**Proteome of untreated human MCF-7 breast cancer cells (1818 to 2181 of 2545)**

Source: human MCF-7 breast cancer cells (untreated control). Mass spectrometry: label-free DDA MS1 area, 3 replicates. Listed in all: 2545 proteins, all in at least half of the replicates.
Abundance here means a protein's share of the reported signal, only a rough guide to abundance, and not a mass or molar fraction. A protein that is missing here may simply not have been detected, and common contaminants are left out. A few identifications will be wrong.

Hydroxymethylglutaryl-CoA synthase, cytoplasmic (HMGCS1): 44 ppm
ADP-ribosylation factor 6 (ARF6): 44 ppm
60S ribosomal export protein NMD3 (NMD3): 44 ppm
Enoyl-CoA delta isomerase 2 (ECI2): 44 ppm
Copine-1 (CPNE1): 44 ppm
Protein SCO1 homolog, mitochondrial (SCO1): 43 ppm
Pumilio homolog 3 (PUM3): 43 ppm
Phosphoglycerate kinase 2 (PGK2): 43 ppm
RNA-binding protein 12 (RBM12): 43 ppm
Myristoylated alanine-rich C-kinase substrate (MARCKS): 43 ppm
Cyclin-dependent kinase 9 (CDK9): 43 ppm
Pogo transposable element with ZNF domain (POGZ): 43 ppm
MICOS complex subunit MIC26 (APOO): 43 ppm
Transcription elongation regulator 1 (TCERG1): 43 ppm
Nucleolar protein 11 (NOL11): 43 ppm
CD2 antigen cytoplasmic tail-binding protein 2 (CD2BP2): 43 ppm
Serine/threonine-protein kinase VRK1 (VRK1): 43 ppm
Outer mitochondrial transmembrane helix translocase (ATAD1): 43 ppm
Mitochondrial import inner membrane translocase subunit Tim10 (TIMM10): 42 ppm
Beta/gamma crystallin domain-containing protein 1 (CRYBG1): 42 ppm
U3 small nucleolar RNA-associated protein NOL7 (NOL7): 42 ppm
Medium-chain acyl-CoA ligase ACSF2, mitochondrial (ACSF2): 42 ppm
Cation-independent mannose-6-phosphate receptor (IGF2R): 42 ppm
V-type proton ATPase subunit B, brain isoform (ATP6V1B2): 42 ppm
Torsin-1A-interacting protein 2 (TOR1AIP2): 42 ppm
Ras-related protein Rab-5B (RAB5B): 42 ppm
CYFIP-related Rac1 interactor B (CYRIB): 42 ppm
Tax1-binding protein 3 (TAX1BP3): 42 ppm
Histidine--tRNA ligase, mitochondrial (HARS2): 42 ppm
Pyrroline-5-carboxylate reductase 3 (PYCR3): 42 ppm
General transcription factor 3C polypeptide 4 (GTF3C4): 42 ppm
Polyadenylate-binding protein 4 (PABPC4): 42 ppm
Syntaxin-binding protein 3 (STXBP3): 42 ppm
Cysteine--tRNA ligase, cytoplasmic (CARS1): 41 ppm
ATP-dependent RNA helicase DDX50 (DDX50): 41 ppm
Transportin-1 (TNPO1): 41 ppm
U6 snRNA-associated Sm-like protein LSm8 (LSM8): 41 ppm
Ribosomal RNA processing protein 1 homolog B (RRP1B): 41 ppm
mRNA cap guanine-N(7) methyltransferase (RNMT): 41 ppm
Heme-binding protein 1 (HEBP1): 41 ppm
Hydroxysteroid dehydrogenase-like protein 2 (HSDL2): 41 ppm
ATP-dependent RNA helicase DHX30 (DHX30): 41 ppm
Histone deacetylase 1 (HDAC1): 41 ppm
Mitochondrial carrier homolog 1 (MTCH1): 41 ppm
Eukaryotic translation initiation factor 3 subunit M (EIF3M): 41 ppm
DNA mismatch repair protein Msh6 (MSH6): 41 ppm
Eukaryotic translation elongation factor 1 epsilon-1 (EEF1E1): 41 ppm
Sulfiredoxin-1 (SRXN1): 41 ppm
Unconventional myosin-Ib (MYO1B): 41 ppm
5'-nucleotidase domain-containing protein 1 (NT5DC1): 41 ppm
NudC domain-containing protein 2 (NUDCD2): 41 ppm
Leucine-rich repeat-containing protein 47 (LRRC47): 40 ppm
Large ribosomal subunit protein bL21m (MRPL21): 40 ppm
WD repeat-containing protein 3 (WDR3): 40 ppm
Crooked neck-like protein 1 (CRNKL1): 40 ppm
Pseudouridylate synthase 1 homolog (PUS1): 40 ppm, found in 2 of 3
Serine/threonine-protein phosphatase 2A 56 kDa regulatory subunit delta isoform (PPP2R5D): 40 ppm
Cell growth-regulating nucleolar protein (LYAR): 40 ppm
Leucine-rich repeat flightless-interacting protein 1 (LRRFIP1): 40 ppm
Quinone oxidoreductase (CRYZ): 40 ppm
Ribonuclease T2 (RNASET2): 40 ppm
Bone marrow stromal antigen 2 (BST2): 40 ppm
LEM domain-containing protein 2 (LEMD2): 40 ppm
Proteasome adapter and scaffold protein ECM29 (ECPAS): 40 ppm
Heat shock protein beta-8 (HSPB8): 40 ppm
Polyadenylate-binding protein-interacting protein 1 (PAIP1): 40 ppm
Growth factor receptor-bound protein 2 (GRB2): 40 ppm
Pyridoxal kinase (PDXK): 40 ppm
Cytosolic Fe-S cluster assembly factor NUBP2 (NUBP2): 40 ppm
Ribosome-recycling factor, mitochondrial (MRRF): 40 ppm
Ubiquitin carboxyl-terminal hydrolase isozyme L5 (UCHL5): 40 ppm
RNA-binding protein FXR1 (FXR1): 40 ppm
Pterin-4-alpha-carbinolamine dehydratase 2 (PCBD2): 40 ppm
Protein SGT1 homolog (SUGT1): 40 ppm
FLYWCH family member 2 (FLYWCH2): 39 ppm
Ubiquitin-like modifier-activating enzyme 6 (UBA6): 39 ppm
RNA-binding protein 15 (RBM15): 39 ppm
Transmembrane emp24 domain-containing protein 1 (TMED1): 39 ppm
Nuclear cap-binding protein subunit 1 (NCBP1): 39 ppm
Apoptosis regulator BAX (BAX): 39 ppm
DNA fragmentation factor subunit alpha (DFFA): 39 ppm
MICOS complex subunit MIC27 (APOOL): 39 ppm
Clustered mitochondria protein homolog (CLUH): 39 ppm
Large ribosomal subunit protein mL45 (MRPL45): 39 ppm
Lipase maturation factor 2 (LMF2): 39 ppm
Paxillin (PXN): 39 ppm
3-hydroxyisobutyrate dehydrogenase, mitochondrial (HIBADH): 39 ppm
Testis-expressed protein 264 (TEX264): 39 ppm
Echinoderm microtubule-associated protein-like 2 (EML2): 39 ppm
Glucosamine-6-phosphate deaminase 1 (GNPDA1): 39 ppm
Cytochrome c oxidase subunit 7A2-like, mitochondrial (COX7A2L): 39 ppm
Ubiquitin-conjugating enzyme E2 K (UBE2K): 39 ppm
AP-1 complex subunit gamma-1 (AP1G1): 39 ppm
Guanine nucleotide-binding protein-like 1 (GNL1): 39 ppm
Guanine nucleotide-binding protein G(q) subunit alpha (GNAQ): 38 ppm
Vacuolar protein sorting-associated protein 4A (VPS4A): 38 ppm
Protein transport protein Sec23A (SEC23A): 38 ppm
Myc box-dependent-interacting protein 1 (BIN1): 38 ppm
EH domain-containing protein 4 (EHD4): 38 ppm
Cytochrome c oxidase assembly protein COX20, mitochondrial (COX20): 38 ppm
Maleylacetoacetate isomerase (GSTZ1): 38 ppm
Serine/threonine-protein phosphatase PP1-beta catalytic subunit (PPP1CB): 38 ppm
La-related protein 4 (LARP4): 38 ppm
Coatomer subunit gamma-2 (COPG2): 38 ppm
Cleavage stimulation factor subunit 1 (CSTF1): 38 ppm
Anamorsin (CIAPIN1): 38 ppm
Large ribosomal subunit protein uL1m (MRPL1): 38 ppm
Small ubiquitin-related modifier 2 (SUMO2): 38 ppm
Prolyl endopeptidase (PREP): 38 ppm
Cullin-1 (CUL1): 38 ppm
Serine/threonine-protein phosphatase 2A catalytic subunit alpha isoform (PPP2CA): 38 ppm
DBIRD complex subunit ZNF326 (ZNF326): 38 ppm
Protein Red (IK): 38 ppm
ATPase family AAA domain-containing protein 2 (ATAD2): 38 ppm
SEC23-interacting protein (SEC23IP): 37 ppm
Golgin subfamily A member 5 (GOLGA5): 37 ppm
Dynein light chain 1, cytoplasmic (DYNLL1): 37 ppm
CDGSH iron-sulfur domain-containing protein 1 (CISD1): 37 ppm
ATPase family AAA domain-containing protein 3B (ATAD3B): 37 ppm
Fructose-1,6-bisphosphatase isozyme 2 (FBP2): 37 ppm
Ras-related protein Rab-35 (RAB35): 37 ppm
Interferon-inducible double-stranded RNA-dependent protein kinase activator A (PRKRA): 37 ppm
U2 snRNP-associated SURP motif-containing protein (U2SURP): 37 ppm
N-alpha-acetyltransferase 50 (NAA50): 37 ppm
Ras-related protein Rab-1A (RAB1A): 37 ppm
Ragulator complex protein LAMTOR2 (LAMTOR2): 37 ppm
Importin subunit alpha-3 (KPNA4): 37 ppm
Vacuolar protein sorting-associated protein 45 (VPS45): 37 ppm
Exosome RNA helicase MTR4 (MTREX): 37 ppm
Serine/arginine repetitive matrix protein 1 (SRRM1): 37 ppm
Tropomyosin alpha-1 chain (TPM1): 37 ppm
E3 ubiquitin-protein ligase LRSAM1 (LRSAM1): 37 ppm
Serine/threonine-protein phosphatase 4 regulatory subunit 2 (PPP4R2): 37 ppm
45 kDa calcium-binding protein (SDF4): 37 ppm
Transcription and mRNA export factor ENY2 (ENY2): 37 ppm
Regulation of nuclear pre-mRNA domain-containing protein 2 (RPRD2): 37 ppm
Leukocyte elastase inhibitor (SERPINB1): 37 ppm
CD81 antigen (CD81): 37 ppm
Ubiquitin carboxyl-terminal hydrolase 8 (USP8): 37 ppm
A-kinase anchor protein 8-like (AKAP8L): 37 ppm
DNA-directed RNA polymerases I, II, and III subunit RPABC1 (POLR2E): 37 ppm
Ribosomal protein eS27-like (RPS27L): 36 ppm
5'-nucleotidase (NT5E): 36 ppm
Integrin alpha-6 (ITGA6): 36 ppm, found in 2 of 3
2-oxoglutarate dehydrogenase complex component E1 (OGDH): 36 ppm
Ribonucleases P/MRP protein subunit POP1 (POP1): 36 ppm
Cyclin-dependent kinase 11A (CDK11A): 36 ppm
Glutaminase kidney isoform, mitochondrial (GLS): 36 ppm
Glutathione peroxidase 1 (GPX1): 36 ppm
DNA topoisomerase 2-alpha (TOP2A): 36 ppm
Cleavage stimulation factor subunit 2 (CSTF2): 36 ppm
U6 snRNA-associated Sm-like protein LSm6 (LSM6): 36 ppm
Ubiquitin carboxyl-terminal hydrolase 39 (USP39): 36 ppm
Alpha-ketoglutarate dehydrogenase component 4 (KGD4): 36 ppm
Dual specificity mitogen-activated protein kinase kinase 3 (MAP2K3): 36 ppm
2',3'-cyclic-nucleotide 3'-phosphodiesterase (CNP): 36 ppm
Twinfilin-1 (TWF1): 36 ppm
Cancer-related nucleoside-triphosphatase (NTPCR): 36 ppm, found in 2 of 3
cAMP-dependent protein kinase catalytic subunit alpha (PRKACA): 36 ppm
Abl interactor 1 (ABI1): 35 ppm
BRCA2 and CDKN1A-interacting protein (BCCIP): 35 ppm
Nuclear factor NF-kappa-B p105 subunit (NFKB1): 35 ppm
Guanine nucleotide-binding protein subunit alpha-13 (GNA13): 35 ppm
Exosome complex component RRP40 (EXOSC3): 35 ppm
Bifunctional coenzyme A synthase (COASY): 35 ppm
MOB kinase activator 1B (MOB1B): 35 ppm
LINE-1 retrotransposable element ORF1 protein (L1RE1): 35 ppm
Synaptosomal-associated protein 29 (SNAP29): 35 ppm
DnaJ homolog subfamily C member 3 (DNAJC3): 35 ppm
Nuclear receptor 2C2-associated protein (NR2C2AP): 35 ppm
Ubiquitin-conjugating enzyme E2 Z (UBE2Z): 35 ppm
Histone-arginine methyltransferase CARM1 (CARM1): 35 ppm
Nesprin-2 (SYNE2): 35 ppm
Astrocytic phosphoprotein PEA-15 (PEA15): 35 ppm
Zinc finger CCCH domain-containing protein 18 (ZC3H18): 35 ppm
Bifunctional 3'-phosphoadenosine 5'-phosphosulfate synthase 2 (PAPSS2): 35 ppm
NSFL1 cofactor p47 (NSFL1C): 35 ppm
Ubiquitin domain-containing protein UBFD1 (UBFD1): 35 ppm
Charged multivesicular body protein 1a (CHMP1A): 35 ppm
Protein PRRC2C (PRRC2C): 35 ppm
Protein phosphatase 1 regulatory subunit 12A (PPP1R12A): 35 ppm
Hepatoma-derived growth factor-related protein 2 (HDGFL2): 34 ppm
Drebrin-like protein (DBNL): 34 ppm, found in 2 of 3
c-Myc-binding protein (MYCBP): 34 ppm
HBS1-like protein (HBS1L): 34 ppm
Pituitary tumor-transforming gene 1 protein-interacting protein (PTTG1IP): 34 ppm
Superkiller complex protein 2 (SKIC2): 34 ppm
V-type proton ATPase subunit E 1 (ATP6V1E1): 34 ppm
Plakophilin-2 (PKP2): 34 ppm
Small ribosomal subunit protein uS5m (MRPS5): 34 ppm
G-patch domain and KOW motifs-containing protein (GPKOW): 34 ppm
General vesicular transport factor p115 (USO1): 34 ppm
Ras suppressor protein 1 (RSU1): 34 ppm
RNA-binding protein 42 (RBM42): 34 ppm
Pirin (PIR): 34 ppm, found in 2 of 3
DnaJ homolog subfamily B member 12 (DNAJB12): 34 ppm
Evolutionarily conserved signaling intermediate in Toll pathway, mitochondrial (ECSIT): 34 ppm
Serine/threonine-protein phosphatase 4 catalytic subunit (PPP4C): 34 ppm
Oxidized purine nucleoside triphosphate hydrolase (NUDT1): 34 ppm
Clathrin light chain A (CLTA): 34 ppm
V-type proton ATPase subunit F (ATP6V1F): 34 ppm
Aflatoxin B1 aldehyde reductase member 2 (AKR7A2): 34 ppm
Arfaptin-1 (ARFIP1): 33 ppm
Peroxisomal acyl-coenzyme A oxidase 1 (ACOX1): 33 ppm
Erlin-1 (ERLIN1): 33 ppm
Tropomyosin beta chain (TPM2): 33 ppm
Isocitrate dehydrogenase [NAD] subunit gamma, mitochondrial (IDH3G): 33 ppm
Hippocalcin-like protein 1 (HPCAL1): 33 ppm
Interferon-induced, double-stranded RNA-activated protein kinase (EIF2AK2): 33 ppm
2-oxoadipate dehydrogenase complex component E1 (DHTKD1): 33 ppm
GPI-anchor transamidase component PIGS (PIGS): 33 ppm
Phosphoribosyl pyrophosphate synthase-associated protein 2 (PRPSAP2): 33 ppm
4-trimethylaminobutyraldehyde dehydrogenase (ALDH9A1): 33 ppm
Protein FAM98B (FAM98B): 33 ppm
Ribosomal RNA-processing protein 7 homolog A (RRP7A): 33 ppm
UPF0598 protein C8orf82 (C8orf82): 33 ppm
Ethanolaminephosphotransferase 1 (SELENOI): 33 ppm
Peptidyl-prolyl cis-trans isomerase-like 1 (PPIL1): 33 ppm
Fructose-2,6-bisphosphatase TIGAR (TIGAR): 33 ppm
Dual specificity protein phosphatase 23 (DUSP23): 33 ppm
Protein KRI1 homolog (KRI1): 33 ppm
FH1/FH2 domain-containing protein 1 (FHOD1): 33 ppm
Large ribosomal subunit protein bL19m (MRPL19): 33 ppm
Nuclear receptor-binding protein (NRBP1): 33 ppm
Glutamine synthetase (GLUL): 32 ppm
RNA polymerase II-associated factor 1 homolog (PAF1): 32 ppm
DnaJ homolog subfamily C member 8 (DNAJC8): 32 ppm
Methylcrotonoyl-CoA carboxylase subunit alpha, mitochondrial (MCCC1): 32 ppm
Exosome complex component MTR3 (EXOSC6): 32 ppm
Isocitrate dehydrogenase [NAD] subunit beta, mitochondrial (IDH3B): 32 ppm
CD44 antigen (CD44): 32 ppm
Large ribosomal subunit protein uL22m (MRPL22): 32 ppm
Cytoplasmic dynein 1 light intermediate chain 2 (DYNC1LI2): 32 ppm
Heat shock factor-binding protein 1 (HSBP1): 32 ppm
Cysteine and histidine-rich domain-containing protein 1 (CHORDC1): 32 ppm
Protein FAM98A (FAM98A): 32 ppm, found in 2 of 3
Endoplasmic reticulum lectin 1 (ERLEC1): 32 ppm
Ubiquitin recognition factor in ER-associated degradation protein 1 (UFD1): 32 ppm, found in 2 of 3
THO complex subunit 6 (THOC6): 32 ppm
Large ribosomal subunit protein bL28m (MRPL28): 31 ppm
Isoaspartyl peptidase/L-asparaginase (ASRGL1): 31 ppm
cAMP-dependent protein kinase type II-alpha regulatory subunit (PRKAR2A): 31 ppm
Superkiller complex protein 8 (SKIC8): 31 ppm
NADH dehydrogenase [ubiquinone] 1 alpha subcomplex subunit 7 (NDUFA7): 31 ppm
Protein argonaute-2 (AGO2): 31 ppm
YTH domain-containing family protein 2 (YTHDF2): 31 ppm
Large ribosomal subunit protein mL65 (MRPS30): 31 ppm
Ras-related protein Rab-8A (RAB8A): 31 ppm
Cleavage and polyadenylation specificity factor subunit 7 (CPSF7): 31 ppm
Integrin alpha-5 (ITGA5): 31 ppm
Protein PRRC2A (PRRC2A): 31 ppm
DNA polymerase epsilon subunit 3 (POLE3): 31 ppm
Activator of basal transcription 1 (ABT1): 31 ppm
Bis(5'-nucleosyl)-tetraphosphatase [asymmetrical] (NUDT2): 31 ppm
Cyclin-dependent kinase 5 (CDK5): 31 ppm
Signal peptidase complex catalytic subunit SEC11A (SEC11A): 31 ppm
Inosine triphosphate pyrophosphatase (ITPA): 30 ppm
Interleukin-18 (IL18): 30 ppm
Negative elongation factor E (NELFE): 30 ppm
Pre-mRNA 3'-end-processing factor FIP1 (FIP1L1): 30 ppm
Adhesion G-protein coupled receptor G6 (ADGRG6): 30 ppm
Casein kinase I isoform alpha (CSNK1A1): 30 ppm
Inositol 1,4,5-trisphosphate-gated calcium channel ITPR3 (ITPR3): 30 ppm
Tight junction protein 1 (TJP1): 30 ppm
Copper chaperone for superoxide dismutase (CCS): 30 ppm
Dipeptidyl peptidase 1 (CTSC): 30 ppm
Double-stranded RNA-binding protein Staufen homolog 1 (STAU1): 30 ppm
Ephrin type-B receptor 4 (EPHB4): 30 ppm
Fumarylacetoacetase (FAH): 30 ppm
Large ribosomal subunit protein mL44 (MRPL44): 30 ppm
Phosphomevalonate kinase (PMVK): 30 ppm, found in 2 of 3
THUMP domain-containing protein 1 (THUMPD1): 30 ppm
Peptidyl-prolyl cis-trans isomerase NIMA-interacting 1 (PIN1): 30 ppm
Prostaglandin E synthase 2 (PTGES2): 30 ppm
Cleavage stimulation factor subunit 3 (CSTF3): 30 ppm
Nuclear RNA export factor 1 (NXF1): 30 ppm
Grancalcin (GCA): 30 ppm
m7GpppX diphosphatase (DCPS): 29 ppm
Dynactin subunit 4 (DCTN4): 29 ppm
Thioredoxin, mitochondrial (TXN2): 29 ppm
PHD finger protein 6 (PHF6): 29 ppm
Nuclear protein localization protein 4 homolog (NPLOC4): 29 ppm
Sister chromatid cohesion protein PDS5 homolog B (PDS5B): 29 ppm
Serine/threonine-protein kinase PRP4 homolog (PRP4K): 29 ppm
Guanylate kinase (GUK1): 29 ppm
Medium-chain specific acyl-CoA dehydrogenase, mitochondrial (ACADM): 29 ppm
Developmentally-regulated GTP-binding protein 1 (DRG1): 29 ppm
DNA mismatch repair protein Msh2 (MSH2): 29 ppm
V-type proton ATPase subunit S1 (ATP6AP1): 29 ppm
Prostaglandin F2 receptor negative regulator (PTGFRN): 29 ppm
Isovaleryl-CoA dehydrogenase, mitochondrial (IVD): 29 ppm
Diablo IAP-binding mitochondrial protein (DIABLO): 29 ppm
Methylthioribulose-1-phosphate dehydratase (APIP): 29 ppm
Bifunctional methylenetetrahydrofolate dehydrogenase/cyclohydrolase, mitochondrial (MTHFD2): 29 ppm
Serine beta-lactamase-like protein LACTB, mitochondrial (LACTB): 29 ppm
Striatin (STRN): 28 ppm
Zinc finger CCCH domain-containing protein 14 (ZC3H14): 28 ppm
Threonine--tRNA ligase, mitochondrial (TARS2): 28 ppm
Transmembrane emp24 domain-containing protein 3 (TMED3): 28 ppm
Pyridoxal phosphate homeostasis protein (PLPBP): 28 ppm
Beta-catenin-like protein 1 (CTNNBL1): 28 ppm
Dual specificity mitogen-activated protein kinase kinase 1 (MAP2K1): 28 ppm
Damage-control phosphatase ARMT1 (ARMT1): 28 ppm
Sorting nexin-2 (SNX2): 28 ppm
Arf-GAP domain and FG repeat-containing protein 1 (AGFG1): 28 ppm
Syntenin-1 (SDCBP): 28 ppm
Beta-2-microglobulin (B2M): 28 ppm
Heat shock 70 kDa protein 14 (HSPA14): 28 ppm
Four and a half LIM domains protein 2 (FHL2): 28 ppm
AP-1 complex subunit mu-2 (AP1M2): 28 ppm
Tubulin-specific chaperone D (TBCD): 28 ppm
Microtubule-actin cross-linking factor 1, isoforms 1/2/3/4/5 (MACF1): 28 ppm
Sphingomyelin phosphodiesterase 4 (SMPD4): 28 ppm
Mitochondrial fission factor (MFF): 27 ppm
Sorting nexin-12 (SNX12): 27 ppm
Golgi membrane protein 1 (GOLM1): 27 ppm
DNA-directed RNA polymerases I and III subunit RPAC1 (POLR1C): 27 ppm
Integrin beta-4 (ITGB4): 27 ppm
Glutamate-rich WD repeat-containing protein 1 (GRWD1): 27 ppm
Ras-related protein Ral-B (RALB): 27 ppm
Proto-oncogene tyrosine-protein kinase Src (SRC): 27 ppm
Small ribosomal subunit protein mS31 (MRPS31): 27 ppm
Alpha-1,3/1,6-mannosyltransferase ALG2 (ALG2): 27 ppm
Proteasome assembly chaperone 1 (PSMG1): 27 ppm
Oxaloacetate tautomerase FAHD2A, mitochondrial (FAHD2A): 27 ppm
Protein flightless-1 homolog (FLII): 27 ppm
NADP-dependent malic enzyme (ME1): 26 ppm
Plasma membrane calcium-transporting ATPase 1 (ATP2B1): 26 ppm
UBX domain-containing protein 7 (UBXN7): 26 ppm
WW domain-binding protein 11 (WBP11): 26 ppm
Small ribosomal subunit protein uS11m (MRPS11): 26 ppm
Cytoskeleton-associated protein 5 (CKAP5): 26 ppm
Histone-lysine N-methyltransferase SETD7 (SETD7): 26 ppm
Regulation of nuclear pre-mRNA domain-containing protein 1B (RPRD1B): 26 ppm
Protein NipSnap homolog 2 (NIPSNAP2): 26 ppm
Zinc finger protein 706 (ZNF706): 26 ppm, found in 2 of 3
Alpha-(1,6)-fucosyltransferase (FUT8): 26 ppm
DCN1-like protein 1 (DCUN1D1): 26 ppm
Dynamin-1-like protein (DNM1L): 26 ppm
Synapse-associated protein 1 (SYAP1): 26 ppm
C-Jun-amino-terminal kinase-interacting protein 4 (SPAG9): 26 ppm
Signal transducing adapter molecule 1 (STAM): 26 ppm
Thimet oligopeptidase (THOP1): 25 ppm
cAMP-dependent protein kinase type I-alpha regulatory subunit (PRKAR1A): 25 ppm
Protein NipSnap homolog 3A (NIPSNAP3A): 25 ppm
D-aminoacyl-tRNA deacylase 1 (DTD1): 25 ppm
CCA tRNA nucleotidyltransferase 1, mitochondrial (TRNT1): 25 ppm
Transmembrane protein 263 (TMEM263): 25 ppm
Ubiquinol-cytochrome c reductase complex assembly factor 2 (UQCC2): 25 ppm
AP-1 complex subunit mu-1 (AP1M1): 25 ppm
Translin (TSN): 25 ppm
Acetoacetyl-CoA synthetase (AACS): 25 ppm
Calponin-2 (CNN2): 25 ppm, found in 2 of 3
Peflin (PEF1): 25 ppm
Alpha-2-macroglobulin receptor-associated protein (LRPAP1): 25 ppm
Serine/threonine-protein phosphatase 6 regulatory subunit 3 (PPP6R3): 25 ppm
Large ribosomal subunit protein bL27m (MRPL27): 25 ppm
Fascin (FSCN1): 25 ppm
Golgi resident protein GCP60 (ACBD3): 25 ppm, found in 2 of 3
Polymerase delta-interacting protein 2 (POLDIP2): 25 ppm
Charged multivesicular body protein 2a (CHMP2A): 25 ppm
Inositol-3-phosphate synthase 1 (ISYNA1): 25 ppm
Tyrosine-protein kinase CSK (CSK): 25 ppm
EF-hand domain-containing protein D2 (EFHD2): 24 ppm